EF_1734, UPF0154 protein EF_1734 in Enterococcus faecalis [Q834D2]

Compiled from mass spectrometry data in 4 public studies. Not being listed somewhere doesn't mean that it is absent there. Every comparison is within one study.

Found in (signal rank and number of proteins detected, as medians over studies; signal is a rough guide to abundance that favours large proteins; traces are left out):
- biofilm (Proteus mirabilis with Enterococcus faecalis)	#750 of 5000 (1 study)
- cultured cells	#600 of 1700 (2 studies, 370 to 830)

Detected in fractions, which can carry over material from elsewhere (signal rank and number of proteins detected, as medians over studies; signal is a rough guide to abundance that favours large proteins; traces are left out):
- cultured cells, soluble fraction	#320 of 1500 (1 study)